**Neurospora crassa NCU07011 WD repeat containing protein 36**

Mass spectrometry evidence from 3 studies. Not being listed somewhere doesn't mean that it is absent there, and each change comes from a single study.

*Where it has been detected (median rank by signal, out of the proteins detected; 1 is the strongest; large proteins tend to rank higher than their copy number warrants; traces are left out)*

cultured cells  #1200 of 3200 (2 studies, 980 to 1400)
mycelium  #1700 of 3600 (1 study)
conidia  #2000 of 3600 (1 study)